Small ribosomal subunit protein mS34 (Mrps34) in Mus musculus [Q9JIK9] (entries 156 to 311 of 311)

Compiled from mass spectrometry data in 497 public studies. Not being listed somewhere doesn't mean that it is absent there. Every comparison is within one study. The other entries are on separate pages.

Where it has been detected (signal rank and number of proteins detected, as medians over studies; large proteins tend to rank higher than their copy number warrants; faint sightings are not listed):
- lymph node T cells: #3200 of 7000 (1 study)
- induced regulatory T cells: #2300 of 3800 (1 study)
- late 1-cell embryo: #2800 of 5200 (2 studies, 2600 to 3000)
- bone marrow-derived macrophages: #3100 of 6300 (5 studies, 1700 to 3200)
- brain endothelial cells: #3300 of 7200 (1 study)
- pancreatic islets: #3500 of 8400 (3 studies, 2800 to 4800)
- dorsal root ganglion: #3400 of 7900 (3 studies, 3200 to 4400)
- B16-F10 cells: #3300 of 7400 (1 study)
- retinal progenitor cells: #2700 of 4700 (1 study)
- NSC-34 cells: #3100 of 6300 (1 study)
- thoracic aorta: #3500 of 7900 (1 study)
- pancreas: #3400 of 7400 (2 studies, 3400 to 3500)
- late 2-cell embryo: #2900 of 5200 (2 studies, 2700 to 3100)
- gonadal white adipocytes: #3500 of 7600 (1 study)
- midbrain: #2800 of 5100 (1 study)
- KP-1 cells: #2400 of 3600 (1 study)
- mast cells: #3300 of 6600 (1 study)
- B cells: #3200 of 6000 (1 study)
- embryo: #3000 of 5400 (2 studies, 2700 to 3300)
- retina: #3200 of 6100 (5 studies, 1700 to 4000)
- peritoneal macrophages: #3400 of 6800 (1 study)
- gonadal adipose tissue: #3300 of 6400 (1 study)
- B16 cells: #3100 of 5600 (1 study)
- preosteoclasts: #3100 of 5600 (1 study)
- MutuDC cells: #3300 of 6400 (1 study)
- back skin: #2500 of 3600 (1 study)
- N9 microglia: #3300 of 6300 (1 study)
- subcutaneous white adipose tissue: #3300 of 6100 (3 studies, 2900 to 4200)
- prefrontal cortex: #3000 of 5100 (3 studies, 2300 to 3300)
- spinal cord macrophages: #3900 of 8400 (1 study)
- preCFU-E bone marrow progenitors: #2800 of 4400 (1 study)
- epididymal white adipose tissue: #3500 of 6700 (2 studies, 2000 to 5100)
- splenic red pulp macrophages: #3500 of 6400 (1 study)
- lineage-negative bone marrow cells: #2800 of 4000 (1 study)
- AML cells: #3300 of 5600 (1 study)
- bone marrow pro/pre-B cells: #2800 of 4200 (1 study)
- forearm bone: #3500 of 6400 (1 study)
- lung: #3800 of 7300 (6 studies, 1600 to 4300)
- iKras PDAC cells: #3200 of 5100 (1 study)
- glomeruli: #4400 of 9700 (1 study)
- lung tumor: #3200 of 5000 (2 studies, 2900 to 3400)
- E0771 cells: #3500 of 6000 (1 study)
- pelvis: #3500 of 6100 (1 study)
- neocortex: #3300 of 5100 (1 study)
- femur: #3700 of 6200 (1 study)
- thalamus: #4500 of 8800 (1 study)
- γδT17 cells: #3800 of 6100 (1 study)
- tenocytes: #3800 of 6200 (1 study)
- microglia: #4000 of 6700 (4 studies, 3400 to 6500)
- MH22a cells: #4000 of 6300 (1 study)
- ML-1 cells: #4300 of 7000 (1 study)
- forebrain: #4600 of 7600 (1 study)
- sciatic nerve: #4500 of 7100 (2 studies, 4100 to 5000)
- podocytes: #4900 of 7400 (1 study)
- embryo head: #5000 of 7400 (1 study)
- lung fibroblasts: #5000 of 7100 (1 study)

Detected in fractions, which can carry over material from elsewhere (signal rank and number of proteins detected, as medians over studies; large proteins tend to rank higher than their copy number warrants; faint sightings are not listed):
- small intestinal epithelial cells, membranes: #630 of 6400 (1 study)
- brown adipocytes, mitochondria: #460 of 3200 (1 study)
- hepatic stellate cells, membranes: #510 of 3900 (1 study)
- heart, mitochondria: #300 of 1300 (3 studies, 210 to 380)
- mesothelial cells, membranes: #660 of 6000 (1 study)
- macrophages, ribosomes: #330 of 1400 (1 study)
- kidney, nuclear extract: #770 of 7200 (1 study)
- liver, mitochondria: #370 of 1600 (2 studies, 170 to 560)
- bone marrow, membranes: #970 of 8500 (1 study)
- liver, nuclear extract: #960 of 6500 (1 study)
- neocortex, 80S ribosomes: #630 of 2200 (1 study)
- brown adipose tissue, mitochondria: #930 of 4300 (1 study)
- kidney, extracted fraction: #680 of 2300 (1 study)
- heart left ventricle, soluble fraction: #1000 of 3800 (1 study)
- embryonic stem cells, nucleus: #1400 of 6700 (1 study)

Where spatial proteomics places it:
- mitochondrion: cortical neurons, primary neurons, liver

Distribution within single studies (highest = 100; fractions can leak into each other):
- liver mitochondria 100, kidney mitochondria 14, brown adipose tissue mitochondria 12, heart mitochondria 10
- kidney 100, lung 29, thymus 20, spleen 13
- blastocyst 100, 8-cell embryo 44, morula 44, late 1-cell embryo 33, down to late 2-cell embryo 31
- BV-2 cells 100, cultured microglia 32, microglia 11
- kidney 100, liver 88, brain 50
- heart 100, kidney 85, small intestine 77, liver 72, down to lung 24
- dorsal spinal cord 100, dorsal root ganglion 60, paw skin 44, sciatic nerve 12
- fractions of 4T1 cells: motile vesicles 100, blebbisomes 95, 2800 g pellet 29, large extracellular vesicles 9, down to small extracellular vesicles 1

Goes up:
- LPS + IL-4 stimulation vs naive — primary B cells from mouse lymph nodes, activated in culture — 1.8x (n=3)
- activated vs naive — primary B cells from mouse lymph nodes — 1.9x (n=3)
- LPS and IL-4 (24 h) vs naive — CD19+ B cells sorted from lymph nodes of adult C57BL/6 mice — 1.6x (n=3)
- anti-IgM (40 h) vs naive — B cells purified from lymph nodes of adult C57BL/6 mice — 2.5x (n=3)
- anti-IgM + anti-CD40 (40 h) vs naive — B cells purified from lymph nodes of adult C57BL/6 mice — 2.9x (n=3)
- anti-IgM + anti-CD40 + IL-4 (40 h) vs naive — B cells purified from lymph nodes of adult C57BL/6 mice — 2.3x (n=3)
- anti-IgM + IL-4 (40 h) vs naive — B cells purified from lymph nodes of adult C57BL/6 mice — 1.8x (n=3)
- CD3/CD28 activation for 48 h vs non-stimulated, empty vector — primary CD4+ T cells from mice transduced with an empty vector — 1.7x (n=4)
- CD3/CD28 stimulation for 48 h vs not stimulated, Foxk1 knockout — CD8+ T cells from wild-type mice — 1.9x (n=4)
- CYLD-deficient vs wild-type, day 3 of reprogramming — mouse embryonic fibroblasts and early iPSC colonies during reprogramming with Yamanaka factors — 1.8x (n=3)
- CYLD-deficient vs wild-type, day 4 of reprogramming — mouse embryonic fibroblasts and early iPSC colonies during reprogramming with Yamanaka factors — 1.8x (n=3)
- Lonp1 siRNA knockdown (48 h) vs non-targeting siRNA — immortalized mouse embryonic fibroblasts — 2x (n=3)
- Clpp knockout plus Lonp1 knockdown vs control — immortalized mouse embryonic fibroblasts — 1.6x (n=3)
- muscle-specific Taz knockout vs wild type, both on high-fat control diet — gastrocnemius muscle of adult male mice — 1.8x (n=5)
- muscle-specific Taz knockout vs wild type, both on high-fat diet with fish oil — gastrocnemius muscle of adult male mice — 1.5x (n=4)
- COX10 knockout vs wild type — gastrocnemius muscle of adult male mice — 2.9x (n=3)
- Mterf4 knockout vs control — Percoll-purified mitochondria from hearts of mice — 3.2x (n=4)
- Lrpprc knockout vs control — Percoll-purified mitochondria from hearts of mice — 2.9x (n=3)
- Lrpprc knockout vs control at 7 weeks of age — Percoll-purified mitochondria from hearts of mice — 1.8x (n=4)
- cardiomyocyte Rhot1/2 knockout vs control, at 4 weeks of age — left ventricular heart tissue of mice with cardiomyocyte-selective Rhot1/2 deletion or controls — 1.6x (n=6)
- 4 weeks vs 1 week of age — kidney of C57BL/6J mice — 1.7x (n=10)
- liver-specific Lonp1 knockout vs wild type — liver of mice — 6.1x (n=3)
- 4F mini-oocytes (day 21) vs in vivo fully grown oocytes — oocyte-like cells (mini-oocytes) induced in culture from mouse embryonic stem cells vs fully grown oocytes collected from ovaries of mice — 2.1x (n=3)
- 8F mini-oocytes (day 21) vs in vivo fully grown oocytes — oocyte-like cells (mini-oocytes) induced in culture from mouse embryonic stem cells vs fully grown oocytes collected from ovaries of mice — 2.5x (n=3)
- 24 h activation with anti-CD3/CD28 vs resting, young mice — naive CD4+ T cells purified from spleens of mice — 2.2x (n=3)
- cold (5 °C) vs thermoneutral (30 °C), 3 weeks — subcutaneous white adipose tissue of male C57BL/6J mice — 4.1x (n=5)
- NHWD870 (4 mg/kg, 3 weeks) vs untreated — testis of six-week-old male C57 mice — 1.4x (n=3)
- 5% protein vs 20% protein diet, both high-carbohydrate, wild type — white adipose tissue of mice — 2.6x (n=4)

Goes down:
- Compound 27 Elovl1 inhibitor (7 days) vs vehicle — membrane fraction of bone marrow cells from INR leukemic mice co-cultured with bone marrow endothelial cells — 1.6x (n=3)
- sorafenib vs DMSO — C2C12 mouse myotubes — 1.6x (n=3)
- Usp30 knockout vs wild type, IL-2 maintained — in vitro activated cytotoxic T lymphocytes from mouse, maintained in IL-2 — 5.9x (n=4)
- Usp30 knockout vs wild type, both restimulated with anti-CD3 for 4.5 h — in vitro activated cytotoxic T lymphocytes from mouse, maintained in IL-2 — 5.1x (n=4)
- Usp30 knockout vs wild type, both restimulated with anti-CD3 for 4.5 h plus cycloheximide — in vitro activated cytotoxic T lymphocytes from mouse, maintained in IL-2 — 5.1x (n=4)
- 1.5 mM IMT (48 h) vs untreated control — mouse embryonic fibroblasts — 1.6x (n=4)
- dTAG-V1 (24 h) vs DMSO — ZFP143-FKBP knock-in E14 mouse embryonic stem cells — 1.8x (n=4)
- Tfam knockout vs control — Percoll-purified mitochondria from hearts of mice — 1.5x (n=2)
- day 4 neutrophils vs day 0 progenitors, control cells — neutrophils differentiated from mouse Hoxb8 cells for 4 days vs mouse Hoxb8 cell-derived progenitors, before differentiation — 1.8x (n=3)
- unilateral ureteral obstruction vs sham operation — kidney of adult mice — 2.8x (n=5)
- IMT vs vehicle, both on a chow diet — liver tissue of adult male C57BL/6N mice on a chow diet — 1.6x (n=3)
- IMT vs vehicle, both on a high-fat diet — liver tissue of adult male C57BL/6N mice on a high-fat diet — 1.5x (n=3)
- IMT vs vehicle, both on a chow diet — ultrapure mitochondria isolated from liver of adult male C57BL/6N mice on a chow diet — 2.1x (n=3)
- IMT vs vehicle, both on a high-fat diet — ultrapure mitochondria isolated from liver of adult male C57BL/6N mice on a high-fat diet — 2.3x (n=3)
- hepatocyte-specific Atg7 knockout vs control — cytoplasmic fraction of livers from 3-month-old C57BL/6 mice — 1.6x
- high-fat diet vs normal chow diet — liver of mice — 1.8x (n=8)
- IgE and IL-33 vs untreated — cultured primary mouse mast cells — 1.6x (n=4)
- IL-4 and IL-33 vs untreated — cultured primary mouse mast cells — 1.5x (n=4)
- IgE, IL-4 and IL-33 vs untreated — cultured primary mouse mast cells — 1.9x (n=4)
- E17 vs E15.5 — polysome fraction from neocortex of CD-1 mice — 3.4x (n=3)
- valinomycin vs vehicle — mouse NIH-3T3 fibroblasts — quantified only in DMSO control (n=3)
- postnatal day 15 vs day 10 — oocytes isolated from mouse ovaries — 1.9x (n=6)
- Pkp2 conditional knockout vs control — right ventricle of mice — 1.5x (n=5)
- CAG-TFAM overexpression vs control — skeletal muscle of C57BL/6N mice — 2x (n=4)

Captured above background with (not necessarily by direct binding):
- Twinkle-APEX2 vs empty vector — APEX2 proximity-labelling streptavidin pull-downs from mouse C2C12 myoblasts — quantified only in Twinkle-APEX2 (n=3)
- Twinkle-K320E-APEX2 vs empty vector — APEX2 proximity-labelling streptavidin pull-downs from mouse C2C12 myoblasts — quantified only in K320E-APEX2 (n=3)
- MECP2 BioID pull-down vs luciferase BioID control — BioID streptavidin pull-downs from cultured mouse cortical neurons — 2.8x (n=3)
- FUS pull-down vs control pull-down — affinity pull-downs from cultured mouse cells — 3.9x (n=4)
- let-7c pull-down vs negative control RNA pull-down — RNA pull-downs from mouse Neuro-2a cells — quantified only in let-7c (n=3)
- let-7c pull-down vs beads alone — RNA pull-downs from mouse Neuro-2a cells — quantified only in let-7c (n=3)
- SSBP1 antibody vs PABPC1 antibody — antibody-guided proximity-labeling pull-downs from mouse RAW264.7 macrophage cells — 4.1x (n=3)

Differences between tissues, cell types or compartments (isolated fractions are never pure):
- MoVes vs small EVs — extracellular vesicles from mouse 4T1 breast cancer cells — 110x higher (n=3)
- MoVes vs large EVs — extracellular vesicles from mouse 4T1 breast cancer cells — 9.4x higher (n=3)
- cerebellum vs hippocampus, males — Mus musculus synaptic membranes — 1.9x higher (n=4)
- dorsal spinal cord vs dorsal root ganglia — Mus musculus — 1.7x higher (n=6)
- kidney vs liver — Mus musculus mitochondria — 6.9x lower (n=5)
- kidney vs brain — Mus musculus — 2x higher (n=2)
- kidney vs liver, ZT7 — Mus musculus nuclear extract — 1.7x higher (n=3)
- left atrium vs left ventricle — heart tissue of mice — 1.6x lower (n=3)
- liver vs heart — Mus musculus mitochondria — 9.8x higher (n=5)
- liver vs brain — Mus musculus — 1.7x higher (n=2)
- lung vs kidney — Mus musculus — 3.8x lower (n=3)
- lung vs liver, ZT7 — Mus musculus nuclear extract — 2.5x lower (n=3)
- lung vs liver, ZT10 — Mus musculus nuclear extract — 3.4x lower (n=3)
- nucleus vs cytosol — mouse neural stem cells — 1.8x higher (n=4)
- TIS vs parental cell lysate — Mus musculus T-cell blasts — 2.2x lower (n=3)
- exosomes vs parental cell lysate — Mus musculus T-cell blasts — 2.4x lower (n=3)
- exosomes vs parental cell lysate — Mus musculus T-cell blasts — 2.8x lower (n=3)